Canis lupus Uncharacterized protein (SDCBP)

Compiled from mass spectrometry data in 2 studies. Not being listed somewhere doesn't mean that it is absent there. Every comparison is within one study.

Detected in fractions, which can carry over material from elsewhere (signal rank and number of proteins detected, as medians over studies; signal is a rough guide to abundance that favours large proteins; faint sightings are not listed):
- cerebrospinal fluid, SEC fraction 4: rank 260 of 1100 (1 study)
- cerebrospinal fluid, extracellular vesicles: rank 300 of 1300 (1 study)

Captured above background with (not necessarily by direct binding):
- claudin 2 pull-down vs GFP alone — anti-GFP pull-downs from MDCK-C7 cells expressing tagged human claudins or GFP — quantified only in Claudin 2 (n=4)

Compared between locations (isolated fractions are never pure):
- SEC fraction 3 vs SEC fraction 5 — pooled cerebrospinal fluid from dogs — 11× higher (n=3)